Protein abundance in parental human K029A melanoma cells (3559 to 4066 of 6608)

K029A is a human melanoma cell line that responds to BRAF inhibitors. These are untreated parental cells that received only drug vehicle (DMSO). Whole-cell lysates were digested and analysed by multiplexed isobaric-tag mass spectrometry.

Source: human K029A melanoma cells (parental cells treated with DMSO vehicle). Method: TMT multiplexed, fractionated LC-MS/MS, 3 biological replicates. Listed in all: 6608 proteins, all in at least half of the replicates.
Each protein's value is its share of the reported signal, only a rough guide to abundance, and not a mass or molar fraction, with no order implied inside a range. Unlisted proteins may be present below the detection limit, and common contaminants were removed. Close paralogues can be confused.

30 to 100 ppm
Cofactor required for Sp1 transcriptional activation subunit 6 (A0A1W2PRB8); Acetoacetyl-CoA synthetase (AACS); Mth938 domain-containing protein (AAMDC); Protein AAR2 homolog (AAR2); Abl interactor 1 (ABI1); BRCA1-A complex subunit Abraxas 1 (ABRAXAS1); BRISC complex subunit Abraxas 2 (ABRAXAS2); Acyl-coenzyme A thioesterase 2, mitochondrial (ACOT2); Acyl-coenzyme A thioesterase 8 (ACOT8); Adenosine deaminase (ADA); Adenylate cyclase type 9 (ADCY9); Adenosine kinase (ADK); N(4)-(beta-N-acetylglucosaminyl)-L-asparaginase (AGA); Ferroptosis suppressor protein 1 (AIFM2); A-kinase anchor protein 17A (AKAP17A); Fructose-bisphosphate aldolase C (ALDOC); Dolichyl-phosphate beta-glucosyltransferase (ALG5); RNA demethylase ALKBH5 (ALKBH5); AMP deaminase 2 (AMPD2); Ankyrin repeat and IBR domain-containing protein 1 (ANKIB1); Ankyrin repeat domain-containing protein 50 (ANKRD50); Acidic leucine-rich nuclear phosphoprotein 32 family member B (ANP32B); Annexin A3 (ANXA3); AP-3 complex subunit mu-2 (AP3M2); AP-3 complex subunit sigma-1 (AP3S1); AP-4 complex subunit mu-1 (AP4M1).
ADP-ribosylation factor-like protein 2 (ARL2); ADP-ribosylation factor-like protein 6-interacting protein 4 (ARL6IP4); Armadillo repeat-containing protein 8 (ARMC8); Armadillo-like helical domain-containing protein 3 (ARMH3); Actin-related protein 2/3 complex subunit 3 (ARPC3); ATPase family AAA domain-containing protein 2B (ATAD2B); Ubiquitin-like-conjugating enzyme ATG3 (ATG3); Cysteine protease ATG4B (ATG4B); ATP synthase F(0) complex subunit e, mitochondrial (ATP5ME); ATP5MF-PTCD1 readthrough (ATP5MF-PTCD1); Ataxin-7 (ATXN7); Beta-secretase 2 (BACE2); BAG family molecular chaperone regulator 4 (BAG4); HMG box transcription factor BBX (BBX); BCAS3 microtubule associated cell migration factor (BCAS3); D-beta-hydroxybutyrate dehydrogenase, mitochondrial (BDH1); Dehydrogenase/reductase SDR family member 6 (BDH2); BEN domain-containing protein 3 (BEND3); Protein bicaudal D homolog 1 (BICD1); Biogenesis of lysosome-related organelles complex 1 subunit 1 (BLOC1S1); Bridge-like lipid transfer protein family member 3B (BLTP3B); Golgi-resident adenosine 3',5'-bisphosphate 3'-phosphatase (BPNT2); Breast cancer metastasis suppressor 1, isoform CRA_c (BRMS1); BSD domain-containing protein 1 (BSDC1); Transcription factor BTF3 homolog 4 (BTF3L4); UPF0711 protein C18orf21 (C18orf21).
Uncharacterized protein C19orf47 (C19orf47); CDK2-associated and cullin domain-containing protein 1 (CACUL1); Caspase-2 (CASP2); E3 ubiquitin-protein ligase CBL (CBL); Chromobox protein homolog 1 (CBX1); Chromobox protein homolog 5 (CBX5); Coiled-coil domain-containing protein 137 (CCDC137); Coiled-coil domain-containing protein 43 (CCDC43); Coiled-coil domain-containing protein 50 (CCDC50); Thyroid transcription factor 1-associated protein 26 (CCDC59); Coiled-coil domain-containing protein 6 (CCDC6); Coiled-coil domain-containing protein 91 (CCDC91); Cell cycle progression protein 1 (CCPG1); Copper chaperone for superoxide dismutase (CCS); CD276 antigen (CD276); CD59 glycoprotein (CD59); CD99 antigen-like protein 2 (CD99L2); Cdc42 effector protein 3 (CDC42EP3); Cell division control protein 45 homolog (CDC45); Borealin (CDCA8); Cyclin-dependent kinase 5 (CDK5); Cyclin-dependent kinase 6 (CDK6); Threonylcarbamoyladenosine tRNA methylthiotransferase (CDKAL1); Centrosomal protein of 152 kDa (CEP152); Centrosomal protein of 41 kDa (CEP41); Centrosomal protein 43 (CEP43).
Centrin-2 (CETN2); Cilia- and flagella-associated protein 20 (CFAP20); MICOS complex subunit (CHCHD6); Probable cytosolic iron-sulfur protein assembly protein CIAO1 (CIAO1); Corepressor interacting with RBPJ 1 (CIR1); Cytoskeleton-associated protein 2-like (CKAP2L); Cyclin-dependent kinases regulatory subunit 1 (CKS1B); Chloride channel CLIC-like protein 1 (CLCC1); Dual specificity protein kinase CLK3 (CLK3); Cytochrome c oxidase assembly factor 5 (COA5); Conserved oligomeric Golgi complex subunit 6 (COG6); COMM domain-containing protein 8 (COMMD8); Catechol O-methyltransferase (COMT); Ubiquinone biosynthesis protein COQ9, mitochondrial (COQ9); Serine/threonine-protein phosphatase CPPED1 (CPPED1); Ceramide-1-phosphate transfer protein (CPTP); Cartilage-associated protein (CRTAP); Casein kinase I isoform alpha (CSNK1A1); Chondroitin sulfate proteoglycan 4 (CSPG4); Procathepsin L (CTSL); CTTNBP2 N-terminal-like protein (CTTNBP2NL); Cullin-5 (CUL5); Pre-mRNA-splicing factor CWC25 homolog (CWC25); Cytohesin-2 (CYTH2); CXXC motif containing zinc binding protein (CZIB); Acyl-CoA-binding protein (DBI).
Putative hydrolase DDAH2 (DDAH2); Protein DDI1 homolog 2 (DDI2); ATP-dependent RNA helicase DDX50 (DDX50); Probable ATP-dependent RNA helicase DDX59 (DDX59); Microprocessor complex subunit DGCR8 (DGCR8); Deoxyguanosine kinase, mitochondrial (DGUOK); Deoxyhypusine synthase (DHPS); Dynein axonemal assembly factor 10 (DNAAF10); DnaJ homolog subfamily B member 14 (DNAJB14); Dedicator of cytokinesis protein 5 (DOCK5); Zinc finger protein ubi-d4 (DPF2); Dolichol-phosphate mannosyltransferase subunit 1 (DPM1); Dipeptidyl peptidase 8 (DPP8); E3 ubiquitin-protein ligase DTX3L (DTX3L); tRNA-dihydrouridine(47) synthase [NAD(P)(+)]-like (DUS3L); Dual specificity protein phosphatase 23 (DUSP23); Dual specificity protein phosphatase 3 (DUSP3); Cytoplasmic dynein 2 heavy chain 1 (DYNC2H1); NADH dehydrogenase [ubiquinone] 1 alpha subcomplex subunit 13 (E7ENQ6); Receptor-binding cancer antigen expressed on SiSo cells (EBAG9); Protein ecdysoneless homolog (ECD); Erythroid differentiation-related factor 1 (EDRF1); Polycomb protein EED (EED); Eukaryotic elongation factor 2 kinase (EEF2K); Eukaryotic translation initiation factor 4H (EIF4H); Engulfment and cell motility protein 2 (ELMO2).
ER membrane protein complex subunit 4 (EMC4); Endonuclease domain-containing 1 protein (ENDOD1); Beta-enolase (ENO3); Enhancer of polycomb homolog 2 (EPC2); ERO1-like protein beta (ERO1B); Electron transfer flavoprotein-ubiquinone oxidoreductase, mitochondrial (ETFDH); ETS translocation variant 3 (ETV3); Ecotropic viral integration site 5 protein homolog (EVI5); Exosome complex component RRP40 (EXOSC3); Exostosin-like 3 (EXTL3); Protein phosphatase EYA3 (EYA3); Protein FAM118A (FAM118A); Glycosaminoglycan xylosylkinase (FAM20B); Chromosome 20 open reading frame 129 (FAM83D); Fatty acyl-CoA reductase 2 (FAR2); F-box only protein 4 (FBXO4); F-BAR domain only protein 2 (FCHO2); Acidic fibroblast growth factor intracellular-binding protein (FIBP); Peptidyl-prolyl cis-trans isomerase FKBP11 (FKBP11); Peptidyl-prolyl cis-trans isomerase FKBP2 (FKBP2); Ketosamine-3-kinase (FN3KRP); Forkhead box protein O1 (FOXO1); FAD-dependent oxidoreductase domain-containing protein 1 (FOXRED1); FERM domain-containing protein 4A (FRMD4A); Ferritin heavy chain (FTH1); GA-binding protein alpha chain (GABPA).
Galactokinase (GALK1); Glyceraldehyde-3-phosphate dehydrogenase, testis-specific (GAPDHS); H/ACA ribonucleoprotein complex subunit 1 (GAR1); Glutamate--cysteine ligase catalytic subunit (GCLC); GH3 domain-containing protein (GHDC); Growth hormone-inducible transmembrane protein (GHITM); DNA replication complex GINS protein PSF2 (GINS2); Glycosyltransferase 8 domain-containing protein 1 (GLT8D1); Glutamate dehydrogenase 1, mitochondrial (GLUD1); GDP-mannose 4,6 dehydratase (GMDS); Guanine nucleotide-binding protein G(o) subunit alpha (GNAO1); Guanine nucleotide-binding protein G(I)/G(S)/G(O) subunit gamma-12 (GNG12); Golgin subfamily A member 7B (GOLGA7B); RAB6-interacting golgin (GORAB); Aspartate aminotransferase, cytoplasmic (GOT1); G patch domain-containing protein 11 (GPATCH11); Glycerophosphocholine phosphodiesterase GPCPD1 (GPCPD1); Protein GPR107 (GPR107); Probable glutathione peroxidase 8 (GPX8); Transcription initiation factor IIA subunit 2 (GTF2A2); General transcription factor IIH subunit 3 (GTF2H3); Glucoside xylosyltransferase 1 (GXYLT1); GDNF-inducible zinc finger protein 1 (GZF1); Factor VII-activating protease (HABP2); HEAT repeat-containing protein 3 (HEATR3); Probable E3 ubiquitin-protein ligase HERC4 (HERC4).
Hypoxia-inducible factor 1-alpha inhibitor (HIF1AN); Holliday junction recognition protein (HJURP); Abasic site processing protein HMCES (HMCES); Heterogeneous nuclear ribonucleoprotein A0 (HNRNPA0); Heparan sulfate 2-O-sulfotransferase 1 (HS2ST1); Isoamyl acetate-hydrolyzing esterase 1 homolog (IAH1); Interferon-induced protein with tetratricopeptide repeats 3 (IFIT3); Intraflagellar transport protein 81 homolog (IFT81); U3 small nucleolar ribonucleoprotein protein IMP3 (IMP3); Protein IMPACT (IMPACT); Inhibitor of growth protein (ING1); Interferon regulatory factor 2-binding protein 1 (IRF2BP1); Interferon regulatory factor 5 (IRF5); Interferon-stimulated 20 kDa exonuclease-like 2 (ISG20L2); Integrin beta-5 (ITGB5); E3 ubiquitin-protein ligase Jade-2 (JADE2); Protein Jumonji (JARID2); Protein JTB (JTB); KN motif and ankyrin repeat domain-containing protein 2 (KANK2); Katanin p80 WD40 repeat-containing subunit B1 (KATNB1); E3 ubiquitin-protein ligase KCMF1 (KCMF1); BTB/POZ domain-containing protein KCTD9 (KCTD9); Lysine-specific demethylase 6A (KDM6A); KIF1-binding protein (KIF1BP); Histone-lysine N-methyltransferase 2B (KMT2B); Protein KTI12 homolog (KTI12).
V-SNARE coiled-coil homology domain-containing protein (L7N2F9); Glutathione S-transferase LANCL1 (LANCL1); Plastin-2 (LCP1); LEM domain-containing protein 2 (LEMD2); RNA polymerase-associated protein LEO1 (LEO1); Galectin-8 (LGALS8); Protein LLP homolog (LLPH); VIP36-like protein (LMAN2L); Prolow-density lipoprotein receptor-related protein 1 (LRP1); Low-density lipoprotein receptor-related protein 8 (LRP8); Leucine-rich repeat-containing protein 20 (LRRC20); Leucine-rich repeat-containing protein 42 (LRRC42); Protein LTV1 homolog (LTV1); Acyl-protein thioesterase 1 (LYPLA1); Mitotic spindle assembly checkpoint protein MAD2A (MAD2L1); Amine oxidase [flavin-containing] A (MAOA); Dual specificity mitogen-activated protein kinase kinase 3 (MAP2K3); Mitogen-activated protein kinase 14 (MAPK14); Mitogen-activated protein kinase 8 (MAPK8); Meiosis regulator and mRNA stability factor 1 (MARF1); Protein max (MAX); Calcium uniporter protein, mitochondrial (MCU); Mitochondrial calcium uniporter regulator 1 (MCUR1); Mediator of RNA polymerase II transcription subunit 14 (MED14); Mediator of RNA polymerase II transcription subunit 15 (MED15); Mediator of RNA polymerase II transcription subunit 18 (MED18).
Mediator of RNA polymerase II transcription subunit 4 (MED4); Menin (MEN1); Mitofusin-1 (MFN1); Hippocampus abundant transcript-like protein 1 (MFSD14B); Alpha-1,3-mannosyl-glycoprotein 2-beta-N-acetylglucosaminyltransferase (MGAT1); Mid1-interacting protein 1 (MID1IP1); Mesoderm induction early response protein 1 (MIER1); GATOR2 complex protein MIOS (MIOS); Vacuolar fusion protein MON1 homolog B (MON1B); 3-mercaptopyruvate sulfurtransferase (MPST); Double-strand break repair protein MRE11 (MRE11); Melanoregulin (MREG); Large ribosomal subunit protein uL16m (MRPL16); Large ribosomal subunit protein mL43 (MRPL43); Small ribosomal subunit protein uS2m (MRPS2); Small ribosomal subunit protein mS26 (MRPS26); Protein misato homolog 1 (MSTO1); 5-formyltetrahydrofolate cyclo-ligase (MTHFS); Myotubularin-related protein 10 (MTMR10); Phosphatidylinositol-3,5-bisphosphate 3-phosphatase MTMR3 (MTMR3); Metaxin-2 (MTX2); MYG1 exonuclease (MYG1); Myosin regulatory light chain 12A (MYL12A); Myoferlin (MYOF); Nuclear cap-binding protein subunit 3 (NCBP3); Neutral cholesterol ester hydrolase 1 (NCEH1).
Nuclear receptor coactivator 4 (NCOA4); Nuclear receptor coactivator 5 (NCOA5); Nuclear receptor corepressor 1 (NCOR1); Cytochrome c oxidase subunit NDUFA4 (NDUFA4); Complex I intermediate-associated protein 30, mitochondrial (NDUFAF1); Protein arginine methyltransferase NDUFAF7, mitochondrial (NDUFAF7); NADH dehydrogenase [ubiquinone] iron-sulfur protein 5 (NDUFS5); Adaptin ear-binding coat-associated protein 2 (NECAP2); NF-kappa-B inhibitor beta (NFKBIB); Neuroguidin (NGDN); NHS-like protein 3 (NHSL3); NF-kappa-B inhibitor-interacting Ras-like protein 1 (NKIRAS1); RNA-binding protein NOB1 (NOB1); U3 small nucleolar RNA-associated protein NOL7 (NOL7); Nucleolar protein 16 (NOP16); Nephrocystin-4 (NPHP4); Ribosyldihydronicotinamide dehydrogenase [quinone] (NQO2); Neuropilin-2 (NRP2); Histone-lysine N-methyltransferase NSD3 (NSD3); NEDD8 ultimate buster 1 (NUB1); NudC domain-containing protein 2 (NUDCD2); Nuclear pore glycoprotein p62 (NUP62); Nucleoredoxin (NXN); 2'-5'-oligoadenylate synthase 1 (OAS1); Origin recognition complex subunit 5 (ORC5); Oxysterol-binding protein-related protein 11 (OSBPL11).
Osteoclast-stimulating factor 1 (OSTF1); Esterase OVCA2 (OVCA2); Oxidation resistance protein 1 (OXR1); Platelet-activating factor acetylhydrolase IB subunit alpha1 (PAFAH1B3); Pantothenate kinase 1 (PANK1); Bifunctional 3'-phosphoadenosine 5'-phosphosulfate synthase 1 (PAPSS1); PAS domain-containing serine/threonine-protein kinase (PASK); PAX-interacting protein 1 (PAXIP1); Propionyl-CoA carboxylase beta chain, mitochondrial (PCCB); Programmed cell death protein 6 (PDCD6); Peroxisomal membrane protein PEX14 (PEX14); 6-phosphofructo-2-kinase/fructose-2,6-bisphosphatase 2 (PFKFB2); Post-GPI attachment to proteins factor 6 (PGAP6); Pleckstrin homology-like domain family B member 1 (PHLDB1); Mannosyltransferase (PIGB); Peptidyl-prolyl cis-trans isomerase NIMA-interacting 4 (PIN4); Phosphatidylserine decarboxylase proenzyme, mitochondrial (PISD); Plasminogen receptor (KT) (PLGRKT); Procollagen-lysine,2-oxoglutarate 5-dioxygenase 2 (PLOD2); Phosphomevalonate kinase (PMVK); Bifunctional polynucleotide phosphatase/kinase (PNKP); RNA-binding protein PNO1 (PNO1); DNA polymerase alpha subunit B (POLA2); DNA-directed RNA polymerase I subunit RPA43 (POLR1F); DNA-directed RNA polymerases I, II, and III subunit RPABC3 (POLR2H); DNA-directed RNA polymerase II subunit RPB11-a (POLR2J).
DNA-directed RNA polymerase III subunit RPC3 (POLR3C); DNA-directed RNA polymerase III subunit RPC5 (POLR3E); DNA-directed RNA polymerase III subunit RPC6 (POLR3F); Protein O-mannose kinase (POMK); Phosphopantothenate--cysteine ligase (PPCS); Periphilin-1 (PPHLN1); Protein phosphatase 1B (PPM1B); Protein phosphatase 1H (PPM1H); Protein phosphatase 1 regulatory subunit 21 (PPP1R21); Protein phosphatase 1 regulatory subunit 37 (PPP1R37); Serine/threonine-protein phosphatase 2A 56 kDa regulatory subunit epsilon isoform (PPP2R5E); Protein phosphatase 3 catalytic subunit alpha (PPP3CA); Serine/threonine-protein phosphatase 4 regulatory subunit 3B (PPP4R3B); Palmitoyl-protein thioesterase 1 (PPT1); DNA primase small subunit (PRIM1); Protein kinase C beta type (PRKCB); Phosphoribosyl pyrophosphate synthase-associated protein 1 (PRPSAP1); Proline-rich protein 12 (PRR12); Proteasome subunit beta type-3 (PSMB3); Proteasome subunit beta type-6 (PSMB6); 26S proteasome non-ATPase regulatory subunit 14 (PSMD14); Proteasome assembly chaperone 2 (PSMG2); Prostaglandin F2 receptor negative regulator (PTGFRN); Prostaglandin reductase 3 (PTGR3); Tyrosine-protein phosphatase non-receptor type 13 (PTPN13); Tyrosine-protein phosphatase non-receptor type 14 (PTPN14).
Pseudouridine-5'-phosphatase (PUDP); Apoptosis-associated speck-like protein containing a CARD (PYCARD); KH domain-containing RNA-binding protein QKI (QKI); Sulfhydryl oxidase 2 (QSOX2); Coiled-coil domain-containing protein R3HCC1L (R3HCC1L); Ras-related protein Rab-13 (RAB13); Ras-related protein Rab-17 (RAB17); Ras-related protein Rab-23 (RAB23); Ras-related protein Rab-3D (RAB3D); Ras-related protein Rab-5B (RAB5B); Ras-related protein Rab-5C (RAB5C); Ras-related protein Rab-6A (RAB6A); Rab9 effector protein with kelch motifs (RABEPK); DNA repair protein RAD51 homolog 1 (RAD51); DNA repair and recombination protein RAD54-like (RAD54L); Ras-related protein Ral-A (RALA); RalA-binding protein 1 (RALBP1); Ras-specific guanine nucleotide-releasing factor RalGPS2 (RALGPS2); Ras-related protein Rap-2b (RAP2B); Ras association (RalGDS/AF-6) and pleckstrin homology domains 1, isoform CRA_b (RAPH1); Ras GTPase-activating protein 3 (RASA3); Ribonucleoprotein PTB-binding 1 (RAVER1); Probable RNA-binding protein 18 (RBM18); RNA-binding protein 33 (RBM33); RNA-binding motif protein, X chromosome (RBMX); Reticulocalbin-2 (RCN2).
REST corepressor 3 (RCOR3); Retinol dehydrogenase 13 (RDH13); N-acylglucosamine 2-epimerase (RENBP); RalBP1-associated Eps domain-containing protein 1 (REPS1); Protein RER1 (RER1); Reticulophagy regulator 1 (RETREG1); RNA ligase 1 (RLIG1); Regulator of microtubule dynamics protein 1 (RMDN1); E3 ubiquitin-protein ligase RNF114 (RNF114); E3 ubiquitin-protein ligase RNF14 (RNF14); RING finger protein 214 (RNF214); Large ribosomal subunit protein uL29 (RPL35); Ras-related protein R-Ras2 (RRAS2); Ribosome biogenesis regulatory protein homolog (RRS1); RUS family member 1 (RUSF1); Protein S100-A13 (S100A13); Sterile alpha motif domain-containing protein 9 (SAMD9); Sex comb on midleg-like protein 2 (SCML2); Semaphorin-6A (SEMA6A); Serine incorporator 3 (SERINC3); Glia-derived nexin (SERPINE2); Splicing factor 3B subunit 4 (SF3B4); Adapter SH3BGRL (SH3BGRL); Nucleotide exchange factor SIL1 (SIL1); Signal-induced proliferation-associated 1-like protein 1 (SIPA1L1); NAD-dependent protein deacylase sirtuin-5, mitochondrial (SIRT5).
Spindle and kinetochore-associated protein 3 (SKA3); Solute carrier family 15 member 4 (SLC15A4); Mitochondrial ornithine transporter 1 (SLC25A15); Kidney mitochondrial carrier protein 1 (SLC25A30); Proton-coupled zinc antiporter SLC30A1 (SLC30A1); Adenosine 3'-phospho 5'-phosphosulfate transporter 1 (SLC35B2); Solute carrier family 35 member F6 (SLC35F6); Sodium-coupled neutral amino acid transporter 1 (SLC38A1); Sodium-coupled neutral amino acid symporter 2 (SLC38A2); Sodium-coupled neutral amino acid transporter 7 (SLC38A7); Zinc transporter ZIP10 (SLC39A10); Zinc transporter ZIP6 (SLC39A6); SWI/SNF-related matrix-associated actin-dependent regulator of chromatin subfamily A containing DEAD/H box 1 (SMARCAD1); SWI/SNF-related matrix-associated actin-dependent regulator of chromatin subfamily A-like protein 1 (SMARCAL1); Telomerase-binding protein EST1A (SMG6); Protein SMG7 (SMG7); Nonsense-mediated mRNA decay factor SMG8 (SMG8); Small integral membrane protein 12 (SMIM12); Survival of motor neuron-related-splicing factor 30 (SMNDC1); SNF-related serine/threonine-protein kinase (SNRK); U2 small nuclear ribonucleoprotein A' (SNRPA1); Sorting nexin-4 (SNX4); Spindle and centriole-associated protein 1 (SPICE1); Protein sprouty homolog 4 (SPRY4); Serine palmitoyltransferase 2 (SPTLC2); Squalene monooxygenase (SQLE).
Sulfide:quinone oxidoreductase, mitochondrial (SQOR); Serine/arginine-rich splicing factor 2 (SRSF2); Serine/arginine-rich splicing factor 3 (SRSF3); RNA polymerase II subunit A C-terminal domain phosphatase SSU72 (SSU72); Syntaxin-5 (STX5); Activated RNA polymerase II transcriptional coactivator p15 (SUB1); Synemin (SYNM); Synaptophysin-like protein 1 (SYPL1); E3 ubiquitin-protein ligase synoviolin (SYVN1); Transcription initiation factor TFIID subunit 1 (TAF1); Phosphatidate cytidylyltransferase, mitochondrial (TAMM41); RISC-loading complex subunit TARBP2 (TARBP2); Threonine--tRNA ligase 2, cytoplasmic (TARS3); TBC1 domain family member 16 (TBC1D16); TBC1 domain family member 7 (TBC1D7); TBC1 domain family member 9B (TBC1D9B); Tubulin-specific chaperone C (TBCC); Tudor domain-containing protein 3 (TDRD3); Telomeric repeat-binding factor 2-interacting protein 1 (TERF2IP); Transcription factor AP-2 gamma (TFAP2C); Transcription factor E3 (TFE3); Acyl-coenzyme A thioesterase THEM4 (THEM4); Probable tRNA(His) guanylyltransferase (THG1L); TIR domain-containing adapter molecule 2 (TICAM2); Tight junction protein 1 (Zona occludens 1), isoform CRA_a (TJP1); Protein lifeguard 3 (TMBIM1).
Transmembrane protein 115 (TMEM115); Transmembrane protein 237 (TMEM237); Transmembrane protein 70, mitochondrial (TMEM70); Thioredoxin-related transmembrane protein 1 (TMX1); Target of EGR1 protein 1 (TOE1); Tropomyosin alpha-4 chain (TPM4); TNF receptor-associated factor 5 (TRAF5); Trafficking protein particle complex subunit 11 (TRAPPC11); Trafficking protein particle complex subunit 4 (TRAPPC4); E3 ubiquitin-protein ligase TRIM21 (TRIM21); Tripartite motif-containing protein 26 (TRIM26); Zinc finger protein RFP (TRIM27); E3 ubiquitin-protein ligase TRIM33 (TRIM33); E3 ubiquitin-protein ligase TRIM4 (TRIM4); Pachytene checkpoint protein 2 homolog (TRIP13); tRNA (guanine(37)-N(1))-methyltransferase (TRMT5); Transient receptor potential cation channel subfamily M member 7 (TRPM7); Tetraspanin-3 (TSPAN3); Translocator protein (TSPO); U5 small nuclear ribonucleoprotein TSSC4 (TSSC4); Tetratricopeptide repeat protein 13 (TTC13); Protein tweety homolog 3 (TTYH3); Tubulin gamma-1 chain (TUBG1); Dolichyl-diphosphooligosaccharide--protein glycosyltransferase subunit TUSC3 (TUSC3); Twinfilin-2 (TWF2); Thioredoxin reductase 2, mitochondrial (TXNRD2).
Tyrosinase (TYR); Splicing factor U2AF 35 kDa subunit (U2AF1); Splicing factor U2AF 65 kDa subunit (U2AF2); Ubiquitin-conjugating enzyme E2 H (UBE2H); Ubiquitin-conjugating enzyme E2 variant 2 (UBE2V2); UBX domain-containing protein 6 (UBXN6); Uridine-cytidine kinase 2 (UCK2); Ufm1-specific protease 2 (UFSP2); Cytochrome b-c1 complex subunit 9 (UQCR10); Valine--tRNA ligase, mitochondrial (VARS2); Vascular endothelial zinc finger 1 (VEZF1); Spermatogenesis-defective protein 39 homolog (VIPAS39); VPS35 endosomal protein sorting factor-like (VPS35L); Vacuolar protein sorting-associated protein 4A (VPS4A); Vacuolar protein sorting-associated protein 52 homolog (VPS52); Serine/threonine-protein kinase VRK2 (VRK2); Serine/threonine-protein kinase VRK3 (VRK3); Tryptophan--tRNA ligase, mitochondrial (WARS2); WASH complex subunit 3 (WASHC3); WW domain-binding protein 2 (WBP2); WD repeat and coiled-coil-containing protein (WDCP); WD repeat domain phosphoinositide-interacting protein 2 (WIPI2); DNA repair protein XRCC4 (XRCC4); Protein YIPF3 (YIPF3); Protein yippee-like 5 (YPEL5); Protein archease (ZBTB8OS).
Zinc finger C2HC domain-containing protein 1A (ZC2HC1A); Zinc finger CCHC domain-containing protein 3 (ZCCHC3); Palmitoyltransferase ZDHHC2 (ZDHHC2); Palmitoyltransferase ZDHHC5 (ZDHHC5); Zinc finger X-chromosomal protein (ZFX); Zinc finger protein with KRAB and SCAN domains 1 (ZKSCAN1); Zinc finger matrin-type protein 2 (ZMAT2); Zinc finger protein 217 (ZNF217); Zinc finger protein 330 (ZNF330); Zinc finger protein 512B (ZNF512B); Zinc finger protein 592 (ZNF592); Zinc finger protein 593 (ZNF593); NFX1-type zinc finger-containing protein 1 (ZNFX1); Protein zwilch homolog (ZWILCH).